# S1pr1 – Sphingosine 1-phosphate receptor 1, Rattus norvegicus

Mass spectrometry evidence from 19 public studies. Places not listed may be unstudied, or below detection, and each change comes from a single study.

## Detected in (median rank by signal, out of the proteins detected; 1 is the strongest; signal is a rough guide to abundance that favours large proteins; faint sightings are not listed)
cerebellum molecular layer — no. 1300 of 5100 (1 study)
spinal cord — no. 1800 of 5500 (4 studies, 1100 to 3600)
hippocampus — no. 2100 of 6400 (4 studies, 1600 to 3100)
cerebellar white matter — no. 2000 of 4900 (1 study)
cerebral cortex — no. 1800 of 3900 (1 study)
brain — no. 2100 of 3500 (3 studies, 1700 to 2200)
neocortex — no. 2100 of 3300 (1 study)
medial amygdala — no. 2600 of 4500 (1 study)
medial prefrontal cortex — no. 2700 of 4500 (1 study)
frontal cortex — no. 3400 of 5800 (2 studies, 3100 to 3700)
heart — no. 4100 of 6700 (1 study)

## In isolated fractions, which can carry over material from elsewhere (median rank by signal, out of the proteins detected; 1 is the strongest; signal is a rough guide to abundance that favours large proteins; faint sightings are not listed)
cortical neurons, cell surface — no. 220 of 830 (1 study)

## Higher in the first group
spinal cord of adult Sprague-Dawley rats | cryoapplication spinal cord injury site vs intact (15 h) | 1.7-fold (n=2)